== GH16843p (CG2159) in Drosophila melanogaster ==

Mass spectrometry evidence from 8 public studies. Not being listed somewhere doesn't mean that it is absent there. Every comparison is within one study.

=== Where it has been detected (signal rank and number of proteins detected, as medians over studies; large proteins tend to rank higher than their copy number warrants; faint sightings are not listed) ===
S2R+ cells [rank 1100 of 4200 (1 study)]
head [rank 1500 of 5300 (3 studies, 870 to 2100)]
testis [rank 2000 of 5700 (1 study)]
larva [rank 2200 of 5100 (2 studies, 1700 to 2600)]
prepupa [rank 3000 of 6900 (1 study)]

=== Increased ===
0 h RPF vs -4 h RPF [midguts of w1118 Drosophila melanogaster animals]: 1.9-fold (n=4)